## XP_001926739.2 ras-related protein Rab-2A in Sus scrofa

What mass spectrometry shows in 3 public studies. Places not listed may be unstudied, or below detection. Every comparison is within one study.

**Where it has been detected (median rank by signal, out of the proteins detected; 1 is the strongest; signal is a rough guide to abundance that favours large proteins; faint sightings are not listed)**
- muscle satellite cells [no. 740 of 2700 (1 study)]
- heart [no. 740 of 1700 (1 study)]
- skeletal muscle (thigh) [no. 810 of 1700 (1 study)]
- skeletal muscle (upper arm) [no. 880 of 1600 (1 study)]
- skeletal muscle [no. 1100 of 1800 (2 studies, 980 to 1100)]